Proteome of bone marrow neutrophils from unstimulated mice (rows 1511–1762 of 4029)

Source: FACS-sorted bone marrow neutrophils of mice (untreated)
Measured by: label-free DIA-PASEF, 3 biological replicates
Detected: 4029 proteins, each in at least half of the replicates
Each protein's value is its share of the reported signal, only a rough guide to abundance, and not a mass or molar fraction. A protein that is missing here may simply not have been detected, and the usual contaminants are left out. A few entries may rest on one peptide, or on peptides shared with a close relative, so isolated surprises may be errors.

Eif1ax (Eukaryotic translation initiation factor 1A, X-chromosomal) [Q8BMJ3]: 70 ppm; Hk2 (Hexokinase-2) [O08528]: 70 ppm; Lig1 (DNA ligase 1) [P37913]: 70 ppm; Lum (Lumican) [P51885]: 70 ppm; Ndufa8 (NADH dehydrogenase [ubiquinone] 1 alpha subcomplex subunit 8) [Q9DCJ5]: 70 ppm; Nt5c3a (Cytosolic 5'-nucleotidase 3A) [Q9D020]: 70 ppm; Cybc1 (Cytochrome b-245 chaperone 1) [Q3TYS2]: 70 ppm; Strip1 (Striatin-interacting protein 1) [Q8C079]: 70 ppm; Vbp1 (Prefoldin subunit 3) [P61759]: 70 ppm; Plod3 (Multifunctional procollagen lysine hydroxylase and glycosyltransferase LH3) [Q9R0E1]: 70 ppm; Ndufv1 (NADH dehydrogenase [ubiquinone] flavoprotein 1, mitochondrial) [Q91YT0]: 70 ppm; Dynlrb2 (Dynein light chain roadblock-type 2) [Q9DAJ5]: 70 ppm; Eif4ebp1 (Eukaryotic translation initiation factor 4E-binding protein 1) [Q60876]: 69 ppm.
Gmppb (Mannose-1-phosphate guanylyltransferase catalytic subunit beta) [Q8BTZ7]: 69 ppm; Bles03 (UPF0696 protein C11orf68 homolog) [Q8VD62]: 69 ppm; Gapdhs (Glyceraldehyde-3-phosphate dehydrogenase, testis-specific) [Q64467]: 69 ppm; Casp7 (Caspase-7) [P97864]: 69 ppm; Srp14 (Signal recognition particle 14 kDa protein) [P16254]: 69 ppm; Sf3a3 (Splicing factor 3A subunit 3) [Q9D554]: 69 ppm; Rffl (E3 ubiquitin-protein ligase rififylin) [Q6ZQM0]: 69 ppm; Immt (MICOS complex subunit Mic60) [Q8CAQ8]: 69 ppm; Lzic (Protein LZIC) [Q8K3C3]: 69 ppm; Myg1 (MYG1 exonuclease) [Q9JK81]: 69 ppm; Eif4e (Eukaryotic translation initiation factor 4E) [P63073]: 69 ppm; Rpl9 (Large ribosomal subunit protein uL6) [P51410]: 69 ppm; Paics (Bifunctional phosphoribosylaminoimidazole carboxylase/phosphoribosylaminoimidazole succinocarboxamide synthetase) [Q9DCL9]: 68 ppm.
Dip2b (Disco-interacting protein 2 homolog B) [Q3UH60]: 68 ppm; Sugt1 (Protein SGT1 homolog) [Q9CX34]: 68 ppm; Ap3b1 (AP-3 complex subunit beta-1) [Q9Z1T1]: 68 ppm; Plbd2 (Putative phospholipase B-like 2) [Q3TCN2]: 68 ppm; Nup210 (Nuclear pore membrane glycoprotein 210) [Q9QY81]: 68 ppm; Golim4 (Golgi integral membrane protein 4) [Q8BXA1]: 68 ppm; Ppp1r2 (Protein phosphatase inhibitor 2) [Q9DCL8]: 68 ppm; Plpbp (Pyridoxal phosphate homeostasis protein) [Q9Z2Y8]: 68 ppm; Erap1 (Endoplasmic reticulum aminopeptidase 1) [Q9EQH2]: 68 ppm; Limd2 (LIM domain-containing protein 2) [Q8BGB5]: 68 ppm; Pds5a (Sister chromatid cohesion protein PDS5 homolog A) [Q6A026]: 68 ppm; Taok3 (Serine/threonine-protein kinase TAO3) [Q8BYC6]: 68 ppm; Slc25a13 (Electrogenic aspartate/glutamate antiporter SLC25A13, mitochondrial) [Q9QXX4]: 68 ppm.
Ptpn11 (Tyrosine-protein phosphatase non-receptor type 11) [P35235]: 68 ppm; Apoa1 (Apolipoprotein A-I) [Q00623]: 68 ppm; Ubtf (Nucleolar transcription factor 1) [P25976]: 68 ppm; Myo1c (Unconventional myosin-Ic) [Q9WTI7]: 68 ppm; Myh11 (Myosin-11) [O08638]: 67 ppm; Rae1 (mRNA export factor) [Q8C570]: 67 ppm; Eps15 (Epidermal growth factor receptor substrate 15) [P42567]: 67 ppm; Pds5b (Sister chromatid cohesion protein PDS5 homolog B) [Q4VA53]: 67 ppm; Sdf2l1 (Stromal cell-derived factor 2-like protein 1) [Q9ESP1]: 67 ppm; Ifnar2 (Interferon alpha/beta receptor 2) [O35664]: 67 ppm; Pbdc1 (Protein PBDC1) [Q9D0B6]: 67 ppm; Lpcat1 (Lysophosphatidylcholine acyltransferase 1) [Q3TFD2]: 67 ppm; Rpa2 (Replication protein A 32 kDa subunit) [Q62193]: 67 ppm.
Ttr (Transthyretin) [P07309]: 67 ppm; Smarcd2 (SWI/SNF-related matrix-associated actin-dependent regulator of chromatin subfamily D member 2) [Q99JR8]: 67 ppm; Ndufa4 (Cytochrome c oxidase subunit NDUFA4) [Q62425]: 67 ppm; Samsn1 (SAM domain-containing protein SAMSN-1) [P57725]: 67 ppm; Lamtor2 (Ragulator complex protein LAMTOR2) [Q9JHS3]: 67 ppm; Strn4 (Striatin-4) [P58404]: 67 ppm; Uba2 (SUMO-activating enzyme subunit 2) [Q9Z1F9]: 67 ppm; Tbl1xr1 (F-box-like/WD repeat-containing protein TBL1XR1) [Q8BHJ5]: 67 ppm; Afg2a (ATPase family gene 2 protein homolog A) [Q3UMC0]: 67 ppm; Psmd5 (26S proteasome non-ATPase regulatory subunit 5) [Q8BJY1]: 67 ppm; Adprh (ADP-ribosylhydrolase ARH1) [P54923]: 67 ppm; Ugdh (UDP-glucose 6-dehydrogenase) [O70475]: 67 ppm; Lgals9 (Galectin-9) [O08573]: 67 ppm.
Plp2 (Proteolipid protein 2) [Q9R1Q7]: 67 ppm; Ndufs3 (NADH dehydrogenase [ubiquinone] iron-sulfur protein 3, mitochondrial) [Q9DCT2]: 67 ppm; Pirb (Paired immunoglobulin-like receptor B) [P97484]: 66 ppm; Srp9 (Signal recognition particle 9 kDa protein) [P49962]: 66 ppm; Ap2m1 (AP-2 complex subunit mu) [P84091]: 66 ppm; Rfc3 (Replication factor C subunit 3) [Q8R323]: 66 ppm; Fcgr2 (Low affinity immunoglobulin gamma Fc region receptor II) [P08101]: 66 ppm; Polr2a (DNA-directed RNA polymerase II subunit RPB1) [P08775]: 66 ppm; Ndufs2 (NADH dehydrogenase [ubiquinone] iron-sulfur protein 2, mitochondrial) [Q91WD5]: 66 ppm; Sucla2 (Succinate--CoA ligase [ADP-forming] subunit beta, mitochondrial) [Q9Z2I9]: 66 ppm; Faf2 (FAS-associated factor 2) [Q3TDN2]: 66 ppm; Acbd3 (Golgi resident protein GCP60) [Q8BMP6]: 66 ppm; Ugt1a7 (UDP-glucuronosyltransferase 1A7) [Q6ZQM8]: 66 ppm.
Tcea1 (Transcription elongation factor A protein 1) [P10711]: 66 ppm; Mtch2 (Mitochondrial carrier homolog 2) [Q791V5]: 66 ppm; Ttn (Titin) [A2ASS6]: 66 ppm; Abcd3 (ATP-binding cassette sub-family D member 3) [P55096]: 66 ppm; Ifi30 (Gamma-interferon-inducible lysosomal thiol reductase) [Q9ESY9]: 66 ppm; Ces1c (Carboxylesterase 1C) [P23953]: 66 ppm; Gmps (GMP synthase [glutamine-hydrolyzing]) [Q3THK7]: 66 ppm; Elmo2 (Engulfment and cell motility protein 2) [Q8BHL5]: 66 ppm; Camk2g (Calcium/calmodulin-dependent protein kinase type II subunit gamma) [Q923T9]: 66 ppm; Blmh (Bleomycin hydrolase) [Q8R016]: 66 ppm; Cfp (Properdin) [P11680]: 66 ppm; Prpf3 (U4/U6 small nuclear ribonucleoprotein Prp3) [Q922U1]: 66 ppm; Cpq (Carboxypeptidase Q) [Q9WVJ3]: 66 ppm.
Hibch (3-hydroxyisobutyryl-CoA hydrolase, mitochondrial) [Q8QZS1]: 65 ppm; Sae1 (SUMO-activating enzyme subunit 1) [Q9R1T2]: 65 ppm; Mcrip1 (Mapk-regulated corepressor-interacting protein 1) [Q3UGS4]: 65 ppm; Gnao1 (Guanine nucleotide-binding protein G(o) subunit alpha) [P18872]: 65 ppm; Tubg1/Tubg2 (Tubulin gamma-1 chain) [P83887]: 65 ppm; Stk17b (Serine/threonine-protein kinase 17B) [Q8BG48]: 65 ppm; Smarcc1 (SWI/SNF complex subunit SMARCC1) [P97496]: 65 ppm; Znf638 (Zinc finger protein 638) [Q61464]: 65 ppm; Cuta (Protein CutA) [Q9CQ89]: 65 ppm; Edc4 (Enhancer of mRNA-decapping protein 4) [Q3UJB9]: 65 ppm; Apob (Apolipoprotein B-100) [E9Q414]: 65 ppm; Golga2 (Golgin subfamily A member 2) [Q921M4]: 65 ppm; Snx18 (Sorting nexin-18) [Q91ZR2]: 65 ppm.
Eps15l1 (Epidermal growth factor receptor substrate 15-like 1) [Q60902]: 64 ppm; Nup62 (Nuclear pore glycoprotein p62) [Q63850]: 64 ppm; Adsl (Adenylosuccinate lyase) [P54822]: 64 ppm; Wdr26 (WD repeat-containing protein 26) [Q8C6G8]: 64 ppm; Pnn (Pinin) [O35691]: 64 ppm; Prkd2 (Serine/threonine-protein kinase D2) [Q8BZ03]: 64 ppm; Acot9 (Acyl-coenzyme A thioesterase 9, mitochondrial) [Q9R0X4]: 64 ppm; Dync1i2 (Cytoplasmic dynein 1 intermediate chain 2) [O88487]: 64 ppm; Tmem165 (Putative divalent cation/proton antiporter TMEM165) [P52875]: 64 ppm; Serpinc1 (Antithrombin-III) [P32261]: 64 ppm; Metap2 (Methionine aminopeptidase 2) [O08663]: 64 ppm; Bola2 (BolA-like protein 2) [Q8BGS2]: 64 ppm; Glg1 (Golgi apparatus protein 1) [Q61543]: 64 ppm.
Serinc3 (Serine incorporator 3) [Q9QZI9]: 64 ppm; Arfgap1 (ADP-ribosylation factor GTPase-activating protein 1) [Q9EPJ9]: 64 ppm; Scamp3 (Secretory carrier-associated membrane protein 3) [O35609]: 64 ppm; Dpp3 (Dipeptidyl peptidase 3) [Q99KK7]: 64 ppm; Blvra (Biliverdin reductase A) [Q9CY64]: 64 ppm; Lypla2 (Acyl-protein thioesterase 2) [Q9WTL7]: 64 ppm; Trappc3 (Trafficking protein particle complex subunit 3) [O55013]: 64 ppm; Ass1 (Argininosuccinate synthase) [P16460]: 64 ppm; Pck2 (Phosphoenolpyruvate carboxykinase [GTP], mitochondrial) [Q8BH04]: 63 ppm; Tnfaip8l2 (Tumor necrosis factor alpha-induced protein 8-like protein 2) [Q9D8Y7]: 63 ppm; Vps25 (Vacuolar protein-sorting-associated protein 25) [Q9CQ80]: 63 ppm; Acap2 (Arf-GAP with coiled-coil, ANK repeat and PH domain-containing protein 2) [Q6ZQK5]: 63 ppm; Hmgcl (Hydroxymethylglutaryl-CoA lyase, mitochondrial) [P38060]: 63 ppm.
Mycbp (c-Myc-binding protein) [Q9EQS3]: 63 ppm; Galk1 (Galactokinase) [Q9R0N0]: 63 ppm; Stx12 (Syntaxin-12) [Q9ER00]: 63 ppm; Myl1 (Myosin light chain 1/3, skeletal muscle isoform) [P05977]: 63 ppm; Ripk1 (Receptor-interacting serine/threonine-protein kinase 1) [Q60855]: 63 ppm; Ahsa1 (Activator of 90 kDa heat shock protein ATPase homolog 1) [Q8BK64]: 63 ppm; Ano6 (Anoctamin-6) [Q6P9J9]: 63 ppm; Rgs14 (Regulator of G-protein signaling 14) [P97492]: 63 ppm; Samm50 (Sorting and assembly machinery component 50 homolog) [Q8BGH2]: 62 ppm; Cd101 (Immunoglobulin superfamily member 2) [A8E0Y8]: 62 ppm; Qdpr (Dihydropteridine reductase) [Q8BVI4]: 62 ppm; Gclm (Glutamate--cysteine ligase regulatory subunit) [O09172]: 62 ppm; Mad2l1 (Mitotic spindle assembly checkpoint protein MAD2A) [Q9Z1B5]: 62 ppm.
H2-K1 (H-2 class I histocompatibility antigen, K-B alpha chain) [P01901]: 62 ppm; Pcyox1 (Prenylcysteine oxidase 1) [Q9CQF9]: 62 ppm; Ahcyl2 (Putative adenosylhomocysteinase 3) [Q68FL4]: 62 ppm; Czib (CXXC motif containing zinc binding protein) [Q8BHG2]: 62 ppm; Prkaa1 (5'-AMP-activated protein kinase catalytic subunit alpha-1) [Q5EG47]: 62 ppm; Card9 (Caspase recruitment domain-containing protein 9) [A2AIV8]: 62 ppm; Ncam1 (Neural cell adhesion molecule 1) [P13595]: 62 ppm; Cd300lf (CMRF35-like molecule 1) [Q6SJQ7]: 62 ppm; Gosr2 (Golgi SNAP receptor complex member 2) [O35166]: 62 ppm; Gatd1 (Glutamine amidotransferase-like class 1 domain-containing protein 1) [Q8BFQ8]: 62 ppm; Bacc1 (BPTF-associated chromatin complex component 1) [Q9DCT6]: 62 ppm; Copg1 (Coatomer subunit gamma-1) [Q9QZE5]: 62 ppm; Lpcat3 (Lysophospholipid acyltransferase 5) [Q91V01]: 62 ppm.
Pgrmc2 (Membrane-associated progesterone receptor component 2) [Q80UU9]: 62 ppm; Usp15 (Ubiquitin carboxyl-terminal hydrolase 15) [Q8R5H1]: 62 ppm; Memo1 (Protein MEMO1) [Q91VH6]: 62 ppm; Dpm1 (Dolichol-phosphate mannosyltransferase subunit 1) [O70152]: 62 ppm; Arpc5l (Actin-related protein 2/3 complex subunit 5-like protein) [Q9D898]: 62 ppm; Lilrb4a (Leukocyte immunoglobulin-like receptor subfamily B member 4A) [Q64281]: 62 ppm; Prep (Prolyl endopeptidase) [Q9QUR6]: 62 ppm; Ddx21 (Nucleolar RNA helicase 2) [Q9JIK5]: 62 ppm; Glb1 (Beta-galactosidase) [P23780]: 61 ppm; Dctn1 (Dynactin subunit 1) [O08788]: 61 ppm; Nup43 (Nucleoporin Nup43) [P59235]: 61 ppm; Ap2a1 (AP-2 complex subunit alpha-1) [P17426]: 61 ppm; Ccar1 (Cell division cycle and apoptosis regulator protein 1) [Q8CH18]: 61 ppm.
Q8C708 (Transmembrane protein C16orf54 homolog): 61 ppm; Fscn1 (Fascin) [Q61553]: 61 ppm; Tpm2 (Tropomyosin beta chain) [P58774]: 61 ppm; Pdxk (Pyridoxal kinase) [Q8K183]: 61 ppm; Sec23a (Protein transport protein Sec23A) [Q01405]: 61 ppm; Ndufs4 (NADH dehydrogenase [ubiquinone] iron-sulfur protein 4, mitochondrial) [Q9CXZ1]: 61 ppm; Eif3l (Eukaryotic translation initiation factor 3 subunit L) [Q8QZY1]: 61 ppm; Pmm2 (Phosphomannomutase 2) [Q9Z2M7]: 61 ppm; Ctps2 (CTP synthase 2) [P70303]: 61 ppm; Eea1 (Early endosome antigen 1) [Q8BL66]: 61 ppm; H2ax (Histone H2AX) [P27661]: 61 ppm; Acsl5 (Long-chain-fatty-acid--CoA ligase 5) [Q8JZR0]: 61 ppm; Sec23ip (SEC23-interacting protein) [Q6NZC7]: 61 ppm.
Xpnpep1 (Xaa-Pro aminopeptidase 1) [Q6P1B1]: 61 ppm; Dnajc2 (DnaJ homolog subfamily C member 2) [P54103]: 61 ppm; Fn1 (Fibronectin) [P11276]: 61 ppm; Bcas2 (Pre-mRNA-splicing factor SPF27) [Q9D287]: 60 ppm; Erlin1 (Erlin-1) [Q91X78]: 60 ppm; Stx4 (Syntaxin-4) [P70452]: 60 ppm; Uchl5 (Ubiquitin carboxyl-terminal hydrolase isozyme L5) [Q9WUP7]: 60 ppm; Pin4 (Peptidyl-prolyl cis-trans isomerase NIMA-interacting 4) [Q9CWW6]: 60 ppm; Mpst (3-mercaptopyruvate sulfurtransferase) [Q99J99]: 60 ppm; Tmsb4x (Thymosin beta-4) [P20065]: 60 ppm; Mtdh (Protein LYRIC) [Q80WJ7]: 60 ppm; Rtn4 (Reticulon-4) [Q99P72]: 60 ppm; Irag2 (Inositol 1,4,5-triphosphate receptor associated 2) [Q60664]: 60 ppm.
Rflnb (Refilin-B) [Q5SVD0]: 60 ppm; Rab43 (Ras-related protein Rab-43) [Q8CG50]: 60 ppm; Chchd3 (MICOS complex subunit Mic19) [Q9CRB9]: 60 ppm; Tle3 (Transducin-like enhancer protein 3) [Q08122]: 60 ppm; Atp6v1f (V-type proton ATPase subunit F) [Q9D1K2]: 60 ppm; Polr2b (DNA-directed RNA polymerase II subunit RPB2) [Q8CFI7]: 60 ppm; Timm9 (Mitochondrial import inner membrane translocase subunit Tim9) [Q9WV98]: 60 ppm; Nfkb1 (Nuclear factor NF-kappa-B p105 subunit) [P25799]: 60 ppm; Cmtm7 (CKLF-like MARVEL transmembrane domain-containing protein 7) [Q9ESD6]: 60 ppm; Smad2/Smad3/Smad9 (Mothers against decapentaplegic homolog 2) [Q62432]: 59 ppm; Tsc22d4 (TSC22 domain family protein 4) [Q9EQN3]: 59 ppm; Nln (Neurolysin, mitochondrial) [Q91YP2]: 59 ppm; Ppp2r5a (Serine/threonine-protein phosphatase 2A 56 kDa regulatory subunit alpha isoform) [Q6PD03]: 59 ppm.
Ndufs8 (NADH dehydrogenase [ubiquinone] iron-sulfur protein 8, mitochondrial) [Q8K3J1]: 59 ppm; Trmt112 (Multifunctional methyltransferase subunit TRM112-like protein) [Q9DCG9]: 59 ppm; Rps6ka2 (Ribosomal protein S6 kinase alpha-2) [Q9WUT3]: 59 ppm; Itpr1 (Inositol 1,4,5-trisphosphate-gated calcium channel ITPR1) [P11881]: 59 ppm; Fkbp10 (Peptidyl-prolyl cis-trans isomerase FKBP10) [Q61576]: 59 ppm; Chmp5 (Charged multivesicular body protein 5) [Q9D7S9]: 59 ppm; Shmt2 (Serine hydroxymethyltransferase, mitochondrial) [Q9CZN7]: 59 ppm; Irak4 (Interleukin-1 receptor-associated kinase 4) [Q8R4K2]: 59 ppm; Ccdc47 (PAT complex subunit CCDC47) [Q9D024]: 59 ppm; Hsdl1 (Inactive hydroxysteroid dehydrogenase-like protein 1) [Q8BTX9]: 59 ppm; Ltb4r (Leukotriene B4 receptor 1) [O88855]: 59 ppm; Triobp (TRIO and F-actin-binding protein) [Q99KW3]: 59 ppm; Pdlim1 (PDZ and LIM domain protein 1) [O70400]: 59 ppm.
Twf1 (Twinfilin-1) [Q91YR1]: 59 ppm; Mrpl12 (Large ribosomal subunit protein bL12m) [Q9DB15]: 59 ppm; Psme3 (Proteasome activator complex subunit 3) [P61290]: 59 ppm; Gfus (GDP-L-fucose synthase) [P23591]: 58 ppm; Plg (Plasminogen) [P20918]: 58 ppm; Max (Protein max) [P28574]: 58 ppm; Strn3 (Striatin-3) [Q9ERG2]: 58 ppm; Psma2 (Proteasome subunit alpha type-2) [P49722]: 58 ppm; Nelfcd (Negative elongation factor D) [Q922L6]: 58 ppm; Atp6v1d (V-type proton ATPase subunit D) [P57746]: 58 ppm; Zc3hav1 (Zinc finger CCCH-type antiviral protein 1) [Q3UPF5]: 58 ppm; Itpa (Inosine triphosphate pyrophosphatase) [Q9D892]: 58 ppm; Cmas (N-acylneuraminate cytidylyltransferase) [Q99KK2]: 58 ppm.
Fcgr4 (Low affinity immunoglobulin gamma Fc region receptor III-A) [A0A0B4J1G0]: 58 ppm; Nt5c2 (Cytosolic purine 5'-nucleotidase) [Q3V1L4]: 58 ppm; Apaf1 (Apoptotic protease-activating factor 1) [O88879]: 58 ppm; Bola1 (BolA-like protein 1) [Q9D8S9]: 58 ppm; Ppt1 (Palmitoyl-protein thioesterase 1) [O88531]: 58 ppm; Bzw1 (eIF5-mimic protein 2) [Q9CQC6]: 57 ppm; Asns (Asparagine synthetase [glutamine-hydrolyzing]) [Q61024]: 57 ppm; Tcof1 (Treacle protein) [O08784]: 57 ppm; Pitpnb (Phosphatidylinositol transfer protein beta isoform) [P53811]: 57 ppm; Fyb1 (FYN-binding protein 1) [O35601]: 57 ppm; Lap3 (Cytosol aminopeptidase) [Q9CPY7]: 57 ppm; Cnbp (CCHC-type zinc finger nucleic acid binding protein) [P53996]: 57 ppm; Arhgap17 (Rho GTPase-activating protein 17) [Q3UIA2]: 57 ppm.
Akap13 (A-kinase anchor protein 13) [E9Q394]: 57 ppm; Ripk3 (Receptor-interacting serine/threonine-protein kinase 3) [Q9QZL0]: 57 ppm; Mvp (Major vault protein) [Q9EQK5]: 57 ppm; Cpsf1 (Cleavage and polyadenylation specificity factor subunit 1) [Q9EPU4]: 57 ppm; Scfd1 (Sec1 family domain-containing protein 1) [Q8BRF7]: 57 ppm.